# Staphylococcus aureus coaBC (Coenzyme A biosynthesis bifunctional protein CoaBC)

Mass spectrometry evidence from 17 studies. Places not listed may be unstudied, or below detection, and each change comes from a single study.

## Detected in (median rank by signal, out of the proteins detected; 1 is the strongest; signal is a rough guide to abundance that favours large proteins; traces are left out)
• cultured cells: rank 600 of 1400 (16 studies, middle half 500 to 670)

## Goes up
• Staphylococcus aureus USA300 Lac (JE2) cells | 6 µM L15 (5 h) vs DMSO | 1.9x (n=4)
• Staphylococcus aureus JE2 (MRSA) cultures grown on agar | growth on bovine serum vs growth on BHI | 1.5x (n=5)
• Staphylococcus aureus JE2 (MRSA) cultures grown on agar | growth in milk vs growth on BHI | 1.8x (n=5)

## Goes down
• S. aureus Newman cultured in TSB | crizotinib (0.5x MIC, 2 h) vs untreated | 1.6x (n=3)